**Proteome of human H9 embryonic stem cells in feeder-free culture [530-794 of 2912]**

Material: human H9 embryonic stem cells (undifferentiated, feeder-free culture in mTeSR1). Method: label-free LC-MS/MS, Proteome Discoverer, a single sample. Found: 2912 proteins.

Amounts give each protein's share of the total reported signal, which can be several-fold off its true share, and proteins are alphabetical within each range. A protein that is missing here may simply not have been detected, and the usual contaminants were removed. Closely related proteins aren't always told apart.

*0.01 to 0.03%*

| Gene | Accession | Name |
| --- | --- | --- |
| AARS1 | P49588 | Alanine--tRNA ligase, cytoplasmic |
| ACADM | P11310 | Medium-chain specific acyl-CoA dehydrogenase, mitochondrial |
| ACAT2 | Q9BWD1 | Acetyl-CoA acetyltransferase, cytosolic |
| ACIN1 | Q9UKV3 | Apoptotic chromatin condensation inducer in the nucleus |
| ACSL3 | O95573 | Fatty acid CoA ligase Acsl3 |
| ADD1 | P35611 | Alpha-adducin |
| AFG3L2 | Q9Y4W6 | Mitochondrial inner membrane m-AAA protease component AFG3L2 |
| AGPS | O00116 | Alkyldihydroxyacetonephosphate synthase, peroxisomal |
| ALDH2 | P05091 | Aldehyde dehydrogenase, mitochondrial |
| ALDH4A1 | P30038 | Delta-1-pyrroline-5-carboxylate dehydrogenase, mitochondrial |
| ALDH6A1 | Q02252 | Methylmalonate-semialdehyde/malonate-semialdehyde dehydrogenase [acylating], mitochondrial |
| ALDH9A1 | P49189 | 4-trimethylaminobutyraldehyde dehydrogenase |
| ANXA5 | P08758 | Annexin A5 |
| AP2B1 | P63010 | AP-2 complex subunit beta |
| APMAP | Q9HDC9 | Adipocyte plasma membrane-associated protein |
| ARID1A | O14497 | AT-rich interactive domain-containing protein 1A |
| ATP5F1D | P30049 | ATP synthase F(1) complex subunit delta, mitochondrial |
| ATP5MG | O75964 | ATP synthase F(0) complex subunit g, mitochondrial |
| ATP5PF | P18859 | ATP synthase peripheral stalk subunit F6, mitochondrial |
| ATP6V1A | P38606 | V-type proton ATPase catalytic subunit A |
| ATP6V1B2 | P21281 | V-type proton ATPase subunit B, brain isoform |
| BASP1 | P80723 | Brain acid soluble protein 1 |
| BCAP31 | P51572 | B-cell receptor-associated protein 31 |
| BOP1 | Q14137 | Ribosome biogenesis protein BOP1 |
| CAD | P27708 | Multifunctional protein CAD |
| CALM2 | P0DP24 | Calmodulin-2 |
| CALU | O43852 | Calumenin |
| CBS | P35520 | Cystathionine beta-synthase |
| CBX1 | P83916 | Chromobox protein homolog 1 |
| CCAR1 | Q8IX12 | Cell division cycle and apoptosis regulator protein 1 |
| CCDC47 | Q96A33 | PAT complex subunit CCDC47 |
| CDH1 | P12830 | Cadherin-1 |
| CENPV | Q7Z7K6 | Centromere protein V |
| CHCHD3 | Q9NX63 | MICOS complex subunit MIC19 |
| CKB | P12277 | Creatine kinase B-type |
| CKMT1A | P12532 | Creatine kinase U-type, mitochondrial |
| CLIC1 | O00299 | Chloride intracellular channel protein 1 |
| CNDP2 | Q96KP4 | Cytosolic non-specific dipeptidase |
| CNN2 | Q99439 | Calponin-2 |
| CNN3 | Q15417 | Calponin-3 |
| CNPY2 | Q9Y2B0 | Protein canopy homolog 2 |
| COX6B1 | P14854 | Cytochrome c oxidase subunit 6B1 |
| COX7A2 | P14406 | Cytochrome c oxidase subunit 7A2, mitochondrial |
| CPVL | Q9H3G5 | Probable serine carboxypeptidase CPVL |
| CSDE1 | O75534 | Cold shock domain-containing protein E1 |
| CSE1L | P55060 | Exportin-2 |
| CSNK2A1 | P68400 | Casein kinase II subunit alpha |
| CSRP2 | Q16527 | Cysteine and glycine-rich protein 2 |
| CSTF1 | Q05048 | Cleavage stimulation factor subunit 1 |
| CSTF2T | Q9H0L4 | Cleavage stimulation factor subunit 2 tau variant |
| CTTN | Q14247 | Src substrate cortactin |
| CYP2S1 | Q96SQ9 | Cytochrome P450 2S1 |
| DDB1 | Q16531 | DNA damage-binding protein 1 |
| DDX1 | Q92499 | ATP-dependent RNA helicase DDX1 |
| DDX23 | Q9BUQ8 | Probable ATP-dependent RNA helicase DDX23 |
| DDX27 | Q96GQ7 | Probable ATP-dependent RNA helicase DDX27 |
| DDX46 | Q7L014 | Probable ATP-dependent RNA helicase DDX46 |
| DDX50 | Q9BQ39 | ATP-dependent RNA helicase DDX50 |
| DECR1 | Q16698 | 2,4-dienoyl-CoA reductase [(3E)-enoyl-CoA-producing], mitochondrial |
| DEK | P35659 | Protein DEK |
| DLAT | P10515 | Dihydrolipoyllysine-residue acetyltransferase component of pyruvate dehydrogenase complex, mitochondrial |
| DNMT3A | Q9Y6K1 | DNA (cytosine-5)-methyltransferase 3A |
| DNTTIP2 | Q5QJE6 | Deoxynucleotidyltransferase terminal-interacting protein 2 |
| DPY30 | Q9C005 | Protein dpy-30 homolog |
| DSG2 | Q14126 | Desmoglein-2 |
| EBNA1BP2 | Q99848 | Probable rRNA-processing protein EBP2 |
| ECHS1 | P30084 | Enoyl-CoA hydratase, mitochondrial |
| ECI1 | P42126 | Enoyl-CoA delta isomerase 1, mitochondrial |
| EDF1 | O60869 | Endothelial differentiation-related factor 1 |
| EIF3B | P55884 | Eukaryotic translation initiation factor 3 subunit B |
| EIF3D | O15371 | Eukaryotic translation initiation factor 3 subunit D |
| EIF3E | P60228 | Eukaryotic translation initiation factor 3 subunit E |
| EIF3F | O00303 | Eukaryotic translation initiation factor 3 subunit F |
| EMD | P50402 | Emerin |
| ENAH | Q8N8S7 | Protein enabled homolog |
| ERH | P84090 | Enhancer of rudimentary homolog |
| ETFA | P13804 | Electron transfer flavoprotein subunit alpha, mitochondrial |
| ETFB | P38117 | Electron transfer flavoprotein subunit beta |
| EWSR1 | Q01844 | RNA-binding protein EWS |
| FAM136A | Q96C01 | Protein FAM136A |
| FKBP10 | Q96AY3 | Peptidyl-prolyl cis-trans isomerase FKBP10 |
| FKBP8 | Q14318 | Peptidyl-prolyl cis-trans isomerase FKBP8 |
| FSCN1 | Q16658 | Fascin |
| FTSJ3 | Q8IY81 | pre-rRNA 2'-O-ribose RNA methyltransferase FTSJ3 |
| FXR1 | P51114 | RNA-binding protein FXR1 |
| G3BP2 | Q9UN86 | Ras GTPase-activating protein-binding protein 2 |
| GARS1 | P41250 | Glycine--tRNA ligase |
| GART | P22102 | Trifunctional purine biosynthetic protein adenosine-3 |
| GATAD2A | Q86YP4 | Transcriptional repressor p66-alpha |
| GATD3A/GATD3B | A0A0B4J2D5 | Glutamine amidotransferase-like class 1 domain-containing protein 3B, mitochondrial |
| GCDH | Q92947 | Glutaryl-CoA dehydrogenase, mitochondrial |
| GDI1 | P31150 | Rab GDP dissociation inhibitor alpha |
| GJA1 | P17302 | Gap junction alpha-1 protein |
| GLDC | P23378 | Glycine dehydrogenase (decarboxylating), mitochondrial |
| GMPS | P49915 | GMP synthase [glutamine-hydrolyzing] |
| GRSF1 | Q12849 | G-rich sequence factor 1 |
| H1-10 | Q92522 | Histone H1.10 |
| H2AC21 | Q8IUE6 | Histone H2A type 2-B |
| HELLS | Q9NRZ9 | Lymphoid-specific helicase |
| HMGB2 | P26583 | High mobility group protein B2 |
| HSPH1 | Q92598 | Heat shock protein 105 kDa |
| IARS1 | P41252 | Isoleucine--tRNA ligase, cytoplasmic |
| IDH2 | P48735 | Isocitrate dehydrogenase [NADP], mitochondrial |
| IGF2BP2 | Q9Y6M1 | Insulin-like growth factor 2 mRNA-binding protein 2 |
| IVD | P26440 | Isovaleryl-CoA dehydrogenase, mitochondrial |
| JUP | P14923 | Junction plakoglobin |
| KARS1 | Q15046 | Lysine--tRNA ligase |
| KDM1A | O60341 | Lysine-specific histone demethylase 1A |
| KGD4 | P82909 | Alpha-ketoglutarate dehydrogenase component 4 |
| LAMA1 | P25391 | Laminin subunit alpha-1 |
| LAMB1 | P07942 | Laminin subunit beta-1 |
| LAMP1 | P11279 | Lysosome-associated membrane glycoprotein 1 |
| LAMTOR1 | Q6IAA8 | Ragulator complex protein LAMTOR1 |
| LARS1 | Q9P2J5 | Leucine--tRNA ligase, cytoplasmic |
| LONP1 | P36776 | Lon protease homolog, mitochondrial |
| LRP1 | Q07954 | Prolow-density lipoprotein receptor-related protein 1 |
| LRRC47 | Q8N1G4 | Leucine-rich repeat-containing protein 47 |
| LSM3 | P62310 | U6 snRNA-associated Sm-like protein LSm3 |
| LSM6 | P62312 | U6 snRNA-associated Sm-like protein LSm6 |
| LSS | P48449 | Lanosterol synthase |
| MACROH2A2 | Q9P0M6 | Core histone macro-H2A.2 |
| MAGOHB | Q96A72 | Protein mago nashi homolog 2 |
| MAP1B | P46821 | Microtubule-associated protein 1B |
| MAP4 | P27816 | Microtubule-associated protein 4 |
| MAP4K4 | O95819 | Mitogen-activated protein kinase kinase kinase kinase 4 |
| MAPRE1 | Q15691 | Microtubule-associated protein RP/EB family member 1 |
| MARCKS | P29966 | Myristoylated alanine-rich C-kinase substrate |
| MARCKSL1 | P49006 | MARCKS-related protein |
| MARS1 | P56192 | Methionine--tRNA ligase, cytoplasmic |
| MAT2A | P31153 | S-adenosylmethionine synthase isoform type-2 |
| MDN1 | Q9NU22 | Midasin |
| ME2 | P23368 | NAD-dependent malic enzyme, mitochondrial |
| MIX23 | Q4VC31 | Protein MIX23 |
| MOGS | Q13724 | Mannosyl-oligosaccharide glucosidase |
| MRPL15 | Q9P015 | Large ribosomal subunit protein uL15m |
| MRPL16 | Q9NX20 | Large ribosomal subunit protein uL16m |
| MSH2 | P43246 | DNA mismatch repair protein Msh2 |
| MTA1 | Q13330 | Metastasis-associated protein MTA1 |
| MTA3 | Q9BTC8 | Metastasis-associated protein MTA3 |
| MTCH2 | Q9Y6C9 | Mitochondrial carrier homolog 2 |
| MTHFD1L | Q6UB35 | Monofunctional C1-tetrahydrofolate synthase, mitochondrial |
| MTREX | P42285 | Exosome RNA helicase MTR4 |
| MYEF2 | Q9P2K5 | Myelin expression factor 2 |
| MYO1B | O43795 | Unconventional myosin-Ib |
| NAP1L1 | P55209 | Nucleosome assembly protein 1-like 1 |
| NES | P48681 | Nestin |
| NOL6 | Q9H6R4 | Nucleolar protein 6 |
| NUCB1 | Q02818 | Nucleobindin-1 |
| NUDC | Q9Y266 | Nuclear migration protein nudC |
| NUDT21 | O43809 | Cleavage and polyadenylation specificity factor subunit 5 |
| NUP155 | O75694 | Nuclear pore complex protein Nup155 |
| NUP210 | Q8TEM1 | Nuclear pore membrane glycoprotein 210 |
| NUP214 | P35658 | Nuclear pore complex protein Nup214 |
| NUP35 | Q8NFH5 | Nucleoporin NUP35 |
| NUP50 | Q9UKX7 | Nuclear pore complex protein Nup50 |
| OCIAD1 | Q9NX40 | OCIA domain-containing protein 1 |
| OGDH | Q02218 | 2-oxoglutarate dehydrogenase complex component E1 |
| PAICS | P22234 | Bifunctional phosphoribosylaminoimidazole carboxylase/phosphoribosylaminoimidazole succinocarboxamide synthetase |
| PARK7 | Q99497 | Parkinson disease protein 7 |
| PCK2 | Q16822 | Phosphoenolpyruvate carboxykinase [GTP], mitochondrial |
| PCMT1 | P22061 | Protein-L-isoaspartate(D-aspartate) O-methyltransferase |
| PELP1 | Q8IZL8 | Proline-, glutamic acid- and leucine-rich protein 1 |
| PES1 | O00541 | Pescadillo homolog |
| PFAS | O15067 | Phosphoribosylformylglycinamidine synthase |
| PGAM5 | Q96HS1 | Serine/threonine-protein phosphatase PGAM5, mitochondrial |
| PGRMC2 | O15173 | Membrane-associated progesterone receptor component 2 |
| PMPCB | O75439 | Mitochondrial-processing peptidase subunit beta |
| PNN | Q9H307 | Pinin |
| PNPT1 | Q8TCS8 | Polyribonucleotide nucleotidyltransferase 1, mitochondrial |
| POLR2A | P24928 | DNA-directed RNA polymerase II subunit RPB1 |
| POR | P16435 | NADPH--cytochrome P450 reductase |
| PPP1CA | P62136 | Serine/threonine-protein phosphatase PP1-alpha catalytic subunit |
| PPT1 | P50897 | Palmitoyl-protein thioesterase 1 |
| PRDX5 | P30044 | Peroxiredoxin-5, mitochondrial |
| PRDX6 | P30041 | Peroxiredoxin-6 |
| PRPF40A | O75400 | Pre-mRNA-processing factor 40 homolog A |
| PRPF6 | O94906 | Pre-mRNA-processing factor 6 |
| PSAT1 | Q9Y617 | Phosphoserine aminotransferase |
| PSMA2 | P25787 | Proteasome subunit alpha type-2 |
| PSMA3 | P25788 | Proteasome subunit alpha type-3 |
| PSMA7 | O14818 | Proteasome subunit alpha type-7 |
| PSMB4 | P28070 | Proteasome subunit beta type-4 |
| PSMB6 | P28072 | Proteasome subunit beta type-6 |
| PSMC1 | P62191 | 26S proteasome regulatory subunit 4 |
| PSMC2 | P35998 | 26S proteasome regulatory subunit 7 |
| PSMC3 | P17980 | 26S proteasome regulatory subunit 6A |
| PSMC4 | P43686 | 26S proteasome regulatory subunit 6B |
| PSMC5 | P62195 | 26S proteasome regulatory subunit 8 |
| PSMC6 | P62333 | 26S proteasome regulatory subunit 10B |
| PSMD11 | O00231 | 26S proteasome non-ATPase regulatory subunit 11 |
| PSMD2 | Q13200 | 26S proteasome non-ATPase regulatory subunit 2 |
| QARS1 | P47897 | Glutamine--tRNA ligase |
| QPRT | Q15274 | Nicotinate-nucleotide pyrophosphorylase [carboxylating] |
| RAB1B | Q9H0U4 | Ras-related protein Rab-1B |
| RAB5C | P51148 | Ras-related protein Rab-5C |
| RAC1 | P63000 | Ras-related C3 botulinum toxin substrate 1 |
| RALA | P11233 | Ras-related protein Ral-A |
| RANBP1 | P43487 | Ran-specific GTPase-activating protein |
| RAP1B | P61224 | Ras-related protein Rap-1b |
| RARS1 | P54136 | Arginine--tRNA ligase, cytoplasmic |
| RCC1 | P18754 | Regulator of chromosome condensation |
| RPL39 | P62891 | Large ribosomal subunit protein eL39 |
| RPL9 | P32969 | Large ribosomal subunit protein uL6 |
| RRP1B | Q14684 | Ribosomal RNA processing protein 1 homolog B |
| RRS1 | Q15050 | Ribosome biogenesis regulatory protein homolog |
| SAP18 | O00422 | Histone deacetylase complex subunit SAP18 |
| SART1 | O43290 | U4/U6.U5 tri-snRNP-associated protein 1 |
| SCO1 | O75880 | Protein SCO1 homolog, mitochondrial |
| SCP2 | P22307 | Sterol carrier protein 2 |
| SEC61B | P60468 | Protein transport protein Sec61 subunit beta |
| SEPTIN2 | Q15019 | Septin-2 |
| SEPTIN9 | Q9UHD8 | Septin-9 |
| SERBP1 | Q8NC51 | SERPINE1 mRNA-binding protein 1 |
| SF3A2 | Q15428 | Splicing factor 3A subunit 2 |
| SF3A3 | Q12874 | Splicing factor 3A subunit 3 |
| SLC1A5 | Q15758 | Neutral amino acid transporter B(0) |
| SLC25A6 | P12236 | ADP/ATP translocase 3 |
| SLC2A1 | P11166 | Solute carrier family 2, facilitated glucose transporter member 1 |
| SMARCE1 | Q969G3 | SWI/SNF-related matrix-associated actin-dependent regulator of chromatin subfamily E member 1 |
| SNRNP40 | Q96DI7 | U5 small nuclear ribonucleoprotein 40 kDa protein |
| SNRPA | P09012 | U1 small nuclear ribonucleoprotein A |
| SNRPF | P62306 | Small nuclear ribonucleoprotein F |
| SNW1 | Q13573 | SNW domain-containing protein 1 |
| SOD1 | P00441 | Superoxide dismutase [Cu-Zn] |
| SRRT | Q9BXP5 | Serrate RNA effector molecule homolog |
| SRSF11 | Q05519 | Serine/arginine-rich splicing factor 11 |
| SRSF5 | Q13243 | Serine/arginine-rich splicing factor 5 |
| SSR4 | P51571 | Translocon-associated protein subunit delta |
| SSRP1 | Q08945 | FACT complex subunit SSRP1 |
| STRAP | Q9Y3F4 | Serine-threonine kinase receptor-associated protein |
| TALDO1 | P37837 | Transaldolase |
| TCERG1 | O14776 | Transcription elongation regulator 1 |
| TFAM | Q00059 | Transcription factor A, mitochondrial |
| THY1 | P04216 | Thy-1 membrane glycoprotein |
| TIMM13 | Q9Y5L4 | Mitochondrial import inner membrane translocase subunit Tim13 |
| TJP2 | Q9UDY2 | Tight junction protein 2 |
| TLN1 | Q9Y490 | Talin-1 |
| TMED9 | Q9BVK6 | Transmembrane emp24 domain-containing protein 9 |
| TMOD3 | Q9NYL9 | Tropomodulin-3 |
| TMX1 | Q9H3N1 | Thioredoxin-related transmembrane protein 1 |
| TOMM70 | O94826 | Mitochondrial import receptor subunit TOM70 |
| TOP2B | Q02880 | DNA topoisomerase 2-beta |
| TPM3 | P06753 | Tropomyosin alpha-3 chain |
| TPP1 | O14773 | Tripeptidyl-peptidase 1 |
| TPX2 | Q9ULW0 | Targeting protein for Xklp2 |
| TRA2A | Q13595 | Transformer-2 protein homolog alpha |
| TRIM71 | Q2Q1W2 | E3 ubiquitin-protein ligase TRIM71 |
| TUBB2B | Q9BVA1 | Tubulin beta-2B chain |
| TXNDC12 | O95881 | Thioredoxin domain-containing protein 12 |
| U2AF2 | P26368 | Splicing factor U2AF 65 kDa subunit |
| U2SURP | O15042 | U2 snRNP-associated SURP motif-containing protein |
| UBQLN4 | Q9NRR5 | Ubiquilin-4 |
| UBTF | P17480 | Nucleolar transcription factor 1 |
| UPF1 | Q92900 | Regulator of nonsense transcripts 1 |
| UQCRB | P14927 | Cytochrome b-c1 complex subunit 7 |
| UQCRFS1P1 | P0C7P4 | Putative cytochrome b-c1 complex subunit Rieske-like protein 1 |
| USO1 | O60763 | General vesicular transport factor p115 |
| UTP18 | Q9Y5J1 | U3 small nucleolar RNA-associated protein 18 homolog |
| VARS1 | P26640 | Valine--tRNA ligase |
| WBP11 | Q9Y2W2 | WW domain-binding protein 11 |
| WDR36 | Q8NI36 | WD repeat-containing protein 36 |
| WDR43 | Q15061 | WD repeat-containing protein 43 |
| YAP1 | P46937 | Transcriptional coactivator YAP1 |
| YWHAZ | P63104 | 14-3-3 protein zeta/delta |
| ZNF638 | Q14966 | Zinc finger protein 638 |